C20orf204, Uncharacterized protein C20orf204 in Homo sapiens

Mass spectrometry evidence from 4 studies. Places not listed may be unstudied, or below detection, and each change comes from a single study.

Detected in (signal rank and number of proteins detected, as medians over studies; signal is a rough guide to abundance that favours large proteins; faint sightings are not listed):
- iPSC-derived cardiomyocytes — rank 4500 of 11000 (1 study)
- HepG2 cells — rank 4800 of 8400 (2 studies, 3600 to 5900)

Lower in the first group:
- human HepG2 hepatoma cells | acetaminophen plus interleukin-6 vs interleukin-6 alone | 1.6× (n=3)